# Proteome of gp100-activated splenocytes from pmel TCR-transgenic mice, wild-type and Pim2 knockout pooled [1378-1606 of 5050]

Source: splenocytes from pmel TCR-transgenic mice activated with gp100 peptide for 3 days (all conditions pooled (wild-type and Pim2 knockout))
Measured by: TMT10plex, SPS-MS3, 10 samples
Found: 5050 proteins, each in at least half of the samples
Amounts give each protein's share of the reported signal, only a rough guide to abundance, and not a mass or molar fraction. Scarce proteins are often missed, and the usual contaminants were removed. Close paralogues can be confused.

| Gene name | Accession | Protein | Abundance (ppm) |
| --- | --- | --- | --- |
| Ppil2 | Q9D787 | RING-type E3 ubiquitin-protein ligase PPIL2 | 81 |
| Kpna3 | O35344 | Importin subunit alpha-4 | 81 |
| Rpl24 | Q8BP67 | Large ribosomal subunit protein eL24 | 81 |
| Get4 | Q9D1H7 | Golgi to ER traffic protein 4 homolog | 81 |
| Ncf1 | Q09014 | Neutrophil cytosol factor 1 | 81 |
| Utp6 | Q8VCY6 | U3 small nucleolar RNA-associated protein 6 homolog | 80 |
| Xdh | Q00519 | Xanthine dehydrogenase/oxidase | 80 |
| Myg1 | Q9JK81 | MYG1 exonuclease | 80 |
| P01852 | P01852 | T-cell receptor beta-1 chain C region | 80 |
| Adi1 | Q99JT9 | Acireductone dioxygenase | 80 |
| Xpo5 | Q924C1 | Exportin-5 | 80 |
| Osbp | Q3B7Z2 | Oxysterol-binding protein 1 | 80 |
| Napa | Q9DB05 | Alpha-soluble NSF attachment protein | 80 |
| Vcl | Q64727 | Vinculin | 80 |
| Rnaseh2a | Q9CWY8 | Ribonuclease H2 subunit A | 80 |
| Slc25a1 | Q8JZU2 | Tricarboxylate transport protein, mitochondrial | 79 |
| Gps1 | Q99LD4 | COP9 signalosome complex subunit 1 | 79 |
| Atxn10 | P28658 | Ataxin-10 | 79 |
| Pik3r1 | P26450 | Phosphatidylinositol 3-kinase regulatory subunit alpha | 79 |
| Zc3h15 | Q3TIV5 | Zinc finger CCCH domain-containing protein 15 | 79 |
| Ubash3a | Q3V3E1 | Ubiquitin-associated and SH3 domain-containing protein A | 79 |
| Sin3a | Q60520 | Paired amphipathic helix protein Sin3a | 78 |
| Naa10 | Q9QY36 | N-alpha-acetyltransferase 10 | 78 |
| Clasp2 | Q8BRT1 | CLIP-associating protein 2 | 78 |
| Dis3 | Q9CSH3 | Exosome complex exonuclease RRP44 | 78 |
| Cks2 | P56390 | Cyclin-dependent kinases regulatory subunit 2 | 78 |
| Snx2 | Q9CWK8 | Sorting nexin-2 | 78 |
| Birc6 | O88738 | Dual E2 ubiquitin-conjugating enzyme/E3 ubiquitin-protein ligase BIRC6 | 78 |
| Epb41 | P48193 | Protein 4.1 | 78 |
| Prpf38a | Q4FK66 | Pre-mRNA-splicing factor 38A | 78 |
| Cul4b | A2A432 | Cullin-4B | 78 |
| Wdr33 | Q8K4P0 | pre-mRNA 3' end processing protein WDR33 | 78 |
| Lsm4 | Q9QXA5 | U6 snRNA-associated Sm-like protein LSm4 | 77 |
| Wdr82 | Q8BFQ4 | WD repeat-containing protein 82 | 77 |
| Fnbp4 | Q6ZQ03 | Formin-binding protein 4 | 77 |
| Selenbp2/Selenbp1 | Q63836 | Selenium-binding protein 2 | 77 |
| Rbm17 | Q8JZX4 | Splicing factor 45 | 77 |
| Lsm6 | P62313 | U6 snRNA-associated Sm-like protein LSm6 | 77 |
| Mad1l1 | Q9WTX8 | Mitotic spindle assembly checkpoint protein MAD1 | 77 |
| Rrp9 | Q91WM3 | U3 small nucleolar RNA-interacting protein 2 | 77 |
| Ephx1 | Q9D379 | Epoxide hydrolase 1 | 77 |
| Lman2 | Q9DBH5 | Vesicular integral-membrane protein VIP36 | 77 |
| Pak1ip1 | Q9DCE5 | p21-activated protein kinase-interacting protein 1 | 77 |
| Vps25 | Q9CQ80 | Vacuolar protein-sorting-associated protein 25 | 77 |
| Myo9b | Q9QY06 | Unconventional myosin-IXb | 77 |
| Psmg2 | Q9EST4 | Proteasome assembly chaperone 2 | 77 |
| Cbfb | Q08024 | Core-binding factor subunit beta | 77 |
| Akap13 | E9Q394 | A-kinase anchor protein 13 | 77 |
| Rock2 | P70336 | Rho-associated protein kinase 2 | 77 |
| Akap8 | Q9DBR0 | A-kinase anchor protein 8 | 77 |
| Mat2b | Q99LB6 | Methionine adenosyltransferase 2 subunit beta | 77 |
| Rasgrp2 | Q9QUG9 | RAS guanyl-releasing protein 2 | 76 |
| Crnkl1 | P63154 | Crooked neck-like protein 1 | 76 |
| Pym1 | Q8CHP5 | Partner of Y14 and mago | 76 |
| Stt3a | P46978 | Dolichyl-diphosphooligosaccharide--protein glycosyltransferase subunit STT3A | 76 |
| Arhgap25 | Q8BYW1 | Rho GTPase-activating protein 25 | 76 |
| Kif11 | Q6P9P6 | Kinesin-like protein KIF11 | 76 |
| Rbm12 | Q8R4X3 | RNA-binding protein 12 | 76 |
| Ddost | O54734 | Dolichyl-diphosphooligosaccharide--protein glycosyltransferase 48 kDa subunit | 76 |
| Tpd52l2 | Q9CYZ2 | Tumor protein D54 | 76 |
| Gbp3 | Q61107 | Guanylate-binding protein 3 | 76 |
| Akt2 | Q60823 | RAC-beta serine/threonine-protein kinase | 76 |
| Gna13 | P27601 | Guanine nucleotide-binding protein subunit alpha-13 | 76 |
| Rnmt | Q9D0L8 | mRNA cap guanine-N(7) methyltransferase | 76 |
| Zbp1 | Q9QY24 | Z-DNA-binding protein 1 | 75 |
| Gigyf2 | Q6Y7W8 | GRB10-interacting GYF protein 2 | 75 |
| Hdac2 | P70288 | Histone deacetylase 2 | 75 |
| Map1s | Q8C052 | Microtubule-associated protein 1S | 75 |
| Atp6v1h | Q8BVE3 | V-type proton ATPase subunit H | 75 |
| Ccr7 | P47774 | C-C chemokine receptor type 7 | 75 |
| Nifk | Q91VE6 | MKI67 FHA domain-interacting nucleolar phosphoprotein | 75 |
| Apip | Q9WVQ5 | Methylthioribulose-1-phosphate dehydratase | 75 |
| Dnajc2 | P54103 | DnaJ homolog subfamily C member 2 | 74 |
| Skap1 | Q3UUV5 | Src kinase-associated phosphoprotein 1 | 74 |
| Snrpg | P62309 | Small nuclear ribonucleoprotein G | 74 |
| Timm9 | Q9WV98 | Mitochondrial import inner membrane translocase subunit Tim9 | 74 |
| Gsto1 | O09131 | Glutathione S-transferase omega-1 | 74 |
| Pgrmc2 | Q80UU9 | Membrane-associated progesterone receptor component 2 | 74 |
| Rap1gds1 | E9Q912 | Rap1 GTPase-GDP dissociation stimulator 1 | 74 |
| Ccdc50 | Q810U5 | Coiled-coil domain-containing protein 50 | 74 |
| Blvra | Q9CY64 | Biliverdin reductase A | 74 |
| Swap70 | Q6A028 | Switch-associated protein 70 | 74 |
| Ipo11 | Q8K2V6 | Importin-11 | 74 |
| Ctsz | Q9WUU7 | Cathepsin Z | 73 |
| Grhpr | Q91Z53 | Glyoxylate reductase/hydroxypyruvate reductase | 73 |
| Setd3 | Q91WC0 | Actin-histidine N-methyltransferase | 73 |
| Tial1 | P70318 | Nucleolysin TIAR | 73 |
| Usp4 | P35123 | Ubiquitin carboxyl-terminal hydrolase 4 | 73 |
| Ak3 | Q9WTP7 | GTP:AMP phosphotransferase AK3, mitochondrial | 73 |
| Nipbl | Q6KCD5 | Nipped-B-like protein | 73 |
| Nup88 | Q8CEC0 | Nuclear pore complex protein Nup88 | 73 |
| Txndc5 | Q91W90 | Thioredoxin domain-containing protein 5 | 73 |
| Eefsec | Q9JHW4 | Selenocysteine-specific elongation factor | 73 |
| Rnf40 | Q3U319 | E3 ubiquitin-protein ligase BRE1B | 72 |
| Yme1l1 | O88967 | ATP-dependent zinc metalloprotease YME1L1 | 72 |
| Pola2 | P33611 | DNA polymerase alpha subunit B | 72 |
| Clpx | Q9JHS4 | ATP-dependent clpX-like chaperone, mitochondrial | 72 |
| Atl3 | Q91YH5 | Atlastin-3 | 72 |
| Polr2h | Q923G2 | DNA-directed RNA polymerases I, II, and III subunit RPABC3 | 72 |
| Kif2a | P28740 | Kinesin-like protein KIF2A | 72 |
| Fyn | P39688 | Tyrosine-protein kinase Fyn | 72 |
| Myef2 | Q8C854 | Myelin expression factor 2 | 72 |
| Nup58 | Q8R332 | Nucleoporin p58/p45 | 72 |
| Rbm4/Rbm4b | Q8C7Q4 | RNA-binding protein 4 | 72 |
| Nans | Q99J77 | N-acetylneuraminate-9-phosphate synthase | 72 |
| Ankrd17 | Q99NH0 | Ankyrin repeat domain-containing protein 17 | 72 |
| Ebna1bp2 | Q9D903 | Probable rRNA-processing protein EBP2 | 72 |
| Sun2 | Q8BJS4 | SUN domain-containing protein 2 | 72 |
| Cdc23 | Q8BGZ4 | Cell division cycle protein 23 homolog | 72 |
| Rab6a/Rab6b | P35279 | Ras-related protein Rab-6A | 71 |
| Acp1 | Q9D358 | Low molecular weight phosphotyrosine protein phosphatase | 71 |
| Cnot9 | Q9JKY0 | CCR4-NOT transcription complex subunit 9 | 71 |
| Atox1 | O08997 | Copper transport protein ATOX1 | 71 |
| Usp24 | B1AY13 | Ubiquitin carboxyl-terminal hydrolase 24 | 71 |
| Chaf1a | Q9QWF0 | Chromatin assembly factor 1 subunit A | 71 |
| Pacs1 | Q8K212 | Phosphofurin acidic cluster sorting protein 1 | 71 |
| Uqcr10 | Q8R1I1 | Cytochrome b-c1 complex subunit 9 | 71 |
| Memo1 | Q91VH6 | Protein MEMO1 | 71 |
| Kbtbd11 | Q8BNW9 | Kelch repeat and BTB domain-containing protein 11 | 71 |
| Pnpt1 | Q8K1R3 | Polyribonucleotide nucleotidyltransferase 1, mitochondrial | 71 |
| Suz12 | Q80U70 | Polycomb protein Suz12 | 71 |
| Rfc4 | Q99J62 | Replication factor C subunit 4 | 71 |
| Pcnp | Q6P8I4 | PEST proteolytic signal-containing nuclear protein | 71 |
| Txlna | Q6PAM1 | Alpha-taxilin | 71 |
| Sh2d1a | O88890 | SH2 domain-containing protein 1A | 71 |
| Arf6 | P62331 | ADP-ribosylation factor 6 | 70 |
| Gtf2e1 | Q9D0D5 | General transcription factor IIE subunit 1 | 70 |
| Adprs | Q8CG72 | ADP-ribosylhydrolase ARH3 | 70 |
| Pdcl3 | Q8BVF2 | Phosducin-like protein 3 | 70 |
| Myh14 | Q6URW6 | Myosin-14 | 70 |
| Fto | Q8BGW1 | Alpha-ketoglutarate-dependent dioxygenase FTO | 70 |
| Kntc1 | Q8C3Y4 | Kinetochore-associated protein 1 | 70 |
| Qdpr | Q8BVI4 | Dihydropteridine reductase | 70 |
| Def6 | Q8C2K1 | Differentially expressed in FDCP 6 | 70 |
| Echs1 | Q8BH95 | Enoyl-CoA hydratase, mitochondrial | 70 |
| RtcA | Q9D7H3 | RNA 3'-terminal phosphate cyclase | 70 |
| Trappc3 | O55013 | Trafficking protein particle complex subunit 3 | 70 |
| Plrg1 | Q922V4 | Pleiotropic regulator 1 | 70 |
| Stap1 | Q9JM90 | Signal-transducing adaptor protein 1 | 70 |
| Niban1 | Q3UW53 | Protein Niban 1 | 70 |
| Mcts1/Mcts2 | Q9DB27 | Malignant T-cell-amplified sequence 1 | 69 |
| Wapl | Q65Z40 | Wings apart-like protein homolog | 69 |
| Ubxn7 | Q6P5G6 | UBX domain-containing protein 7 | 69 |
| Dhrs4 | Q99LB2 | Dehydrogenase/reductase SDR family member 4 | 69 |
| Pdk3 | Q922H2 | [Pyruvate dehydrogenase (acetyl-transferring)] kinase isozyme 3, mitochondrial | 69 |
| Ints11 | Q9CWS4 | Integrator complex subunit 11 | 69 |
| Eml4 | Q3UMY5 | Echinoderm microtubule-associated protein-like 4 | 69 |
| Nfs1 | Q9Z1J3 | Cysteine desulfurase | 69 |
| Lsm14a | Q8K2F8 | Protein LSM14 homolog A | 69 |
| Gnpda1 | O88958 | Glucosamine-6-phosphate deaminase 1 | 69 |
| Gne | Q91WG8 | Bifunctional UDP-N-acetylglucosamine 2-epimerase/N-acetylmannosamine kinase | 69 |
| Ube2z | Q3UE37 | Ubiquitin-conjugating enzyme E2 Z | 69 |
| Ctdp1 | Q7TSG2 | RNA polymerase II subunit A C-terminal domain phosphatase | 69 |
| Ubap2 | Q91VX2 | Ubiquitin-associated protein 2 | 69 |
| Ccdc124 | Q9D8X2 | Coiled-coil domain-containing protein 124 | 69 |
| Cmas | Q99KK2 | N-acylneuraminate cytidylyltransferase | 68 |
| Cstf3 | Q99LI7 | Cleavage stimulation factor subunit 3 | 68 |
| Thoc7 | Q7TMY4 | THO complex subunit 7 homolog | 68 |
| Nup62 | Q63850 | Nuclear pore glycoprotein p62 | 68 |
| Atp13a1 | Q9EPE9 | Endoplasmic reticulum transmembrane helix translocase | 68 |
| Thyn1 | Q91YJ3 | Thymocyte nuclear protein 1 | 68 |
| Ptgr3 | Q8BGC4 | Prostaglandin reductase-3 | 68 |
| Gpkow | Q56A08 | G-patch domain and KOW motifs-containing protein | 68 |
| Rnaset2b/Rnaset2a | C0HKG6 | Ribonuclease T2-B | 68 |
| Inpp5b | Q8K337 | Type II inositol 1,4,5-trisphosphate 5-phosphatase | 68 |
| Rela | Q04207 | Transcription factor p65 | 68 |
| Csrp1 | P97315 | Cysteine and glycine-rich protein 1 | 68 |
| Stk17b | Q8BG48 | Serine/threonine-protein kinase 17B | 67 |
| Acap1 | Q8K2H4 | Arf-GAP with coiled-coil, ANK repeat and PH domain-containing protein 1 | 67 |
| Vps26b | Q8C0E2 | Vacuolar protein sorting-associated protein 26B | 67 |
| Mrpl46 | Q9EQI8 | Large ribosomal subunit protein mL46 | 67 |
| Rtf1 | A2AQ19 | RNA polymerase-associated protein RTF1 homolog | 67 |
| Gnb1 | P62874 | Guanine nucleotide-binding protein G(I)/G(S)/G(T) subunit beta-1 | 67 |
| Iigp1 | Q9QZ85 | Interferon-inducible GTPase 1 | 67 |
| Ap2m1 | P84091 | AP-2 complex subunit mu | 67 |
| Hm13 | Q9D8V0 | Signal peptide peptidase | 67 |
| Lcp2 | Q60787 | Lymphocyte cytosolic protein 2 | 67 |
| Gmpr2 | Q99L27 | GMP reductase 2 | 67 |
| Trip13 | Q3UA06 | Pachytene checkpoint protein 2 homolog | 67 |
| Baz1b | Q9Z277 | Tyrosine-protein kinase BAZ1B | 67 |
| Slc2a1 | P17809 | Solute carrier family 2, facilitated glucose transporter member 1 | 66 |
| Ep300 | B2RWS6 | Histone acetyltransferase p300 | 66 |
| Ctr9 | Q62018 | RNA polymerase-associated protein CTR9 homolog | 66 |
| Trpc5/Trpc4 | Q9QX29 | Short transient receptor potential channel 5 | 66 |
| Sh3gl1 | Q62419 | Endophilin-A2 | 66 |
| Fkbp15 | Q6P9Q6 | FK506-binding protein 15 | 66 |
| Lman1 | Q9D0F3 | Protein ERGIC-53 | 66 |
| Actr1a | P61164 | Alpha-centractin | 66 |
| Pfdn2 | O70591 | Prefoldin subunit 2 | 66 |
| Cdc16 | Q8R349 | Cell division cycle protein 16 homolog | 66 |
| Ppp4r3a | Q6P2K6 | Serine/threonine-protein phosphatase 4 regulatory subunit 3A | 66 |
| Mrps22 | Q9CXW2 | Small ribosomal subunit protein mS22 | 66 |
| Ifi211 | P0DOV1 | Interferon-activable protein 211 | 65 |
| Rftn1 | Q6A0D4 | Raftlin | 65 |
| Luc7l | Q9CYI4 | Putative RNA-binding protein Luc7-like 1 | 65 |
| Pmm2 | Q9Z2M7 | Phosphomannomutase 2 | 65 |
| Exoc4 | O35382 | Exocyst complex component 4 | 65 |
| Iqgap2 | Q3UQ44 | Ras GTPase-activating-like protein IQGAP2 | 65 |
| Exosc1 | Q9DAA6 | Exosome complex component CSL4 | 65 |
| Rpl8 | P62918 | Large ribosomal subunit protein uL2 | 65 |
| Ilk | O55222 | Scaffold protein ILK | 65 |
| Osbpl8 | B9EJ86 | Oxysterol-binding protein-related protein 8 | 65 |
| Rbm10 | Q99KG3 | RNA-binding protein 10 | 65 |
| Arl2 | Q9D0J4 | ADP-ribosylation factor-like protein 2 | 65 |
| Gbp5 | Q8CFB4 | Guanylate-binding protein 5 | 65 |
| Dync1li1 | Q8R1Q8 | Cytoplasmic dynein 1 light intermediate chain 1 | 65 |
| Herc4 | Q6PAV2 | Probable E3 ubiquitin-protein ligase HERC4 | 65 |
| Igbp1 | Q61249 | Immunoglobulin-binding protein 1 | 64 |
| Timm8a1 | Q9WVA2 | Mitochondrial import inner membrane translocase subunit Tim8 A | 64 |
| Sec22b | O08547 | Vesicle-trafficking protein SEC22b | 64 |
| Ptpa | P58389 | Serine/threonine-protein phosphatase 2A activator | 64 |
| Wdr77 | Q99J09 | Methylosome protein WDR77 | 64 |
| Dgka | O88673 | Diacylglycerol kinase alpha | 64 |
| Hspbp1 | Q99P31 | Hsp70-binding protein 1 | 64 |
| Atp5f1d | Q9D3D9 | ATP synthase F(1) complex subunit delta, mitochondrial | 64 |
| Man2a1 | P27046 | Alpha-mannosidase 2 | 64 |
| Thoc1 | Q8R3N6 | THO complex subunit 1 | 64 |
| Golga3 | P55937 | Golgin subfamily A member 3 | 64 |
| Gemin5 | Q8BX17 | Gem-associated protein 5 | 64 |
| Arhgap30 | Q640N3 | Rho GTPase-activating protein 30 | 64 |
| Vcpip1 | Q8CDG3 | Deubiquitinating protein VCPIP1 | 64 |
| Cluh | Q5SW19 | Clustered mitochondria protein homolog | 64 |
| Cul5 | Q9D5V5 | Cullin-5 | 64 |
| Gsr | P47791 | Glutathione reductase, mitochondrial | 64 |
| Poldip2 | Q91VA6 | Polymerase delta-interacting protein 2 | 64 |
| Stag1 | Q9D3E6 | Cohesin subunit SA-1 | 63 |
| Ctps2 | P70303 | CTP synthase 2 | 63 |
| Upf2 | A2AT37 | Regulator of nonsense transcripts 2 | 63 |
| Ppp4r2 | Q0VGB7 | Serine/threonine-protein phosphatase 4 regulatory subunit 2 | 63 |